## Bacillus subtilis yycR, Glutathione-independent formaldehyde dehydrogenase

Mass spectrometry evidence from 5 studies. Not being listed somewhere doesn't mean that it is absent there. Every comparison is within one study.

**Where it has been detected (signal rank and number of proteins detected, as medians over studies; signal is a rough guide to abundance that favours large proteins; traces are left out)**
- spores; no. 560 of 1300 (1 study)
- spores and germinating cells; no. 930 of 1500 (1 study)
- cultured cells; no. 1300 of 2200 (1 study)
- pellicle biofilm; no. 1500 of 2500 (1 study)

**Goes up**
- Bacillus subtilis PY79 cells with stop codons in rsbRA and rsbS and deletion of other stressosome components; 3% ethanol (60 min) vs untreated, in rsbRA/rsbS stop-codon strain: quantified only in Stop ethanol (n=3)

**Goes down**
- Bacillus subtilis cultures grown in LB medium at 37 °C; 60 min at 54 °C vs before heat shock, wild type: 3.7x (n=3)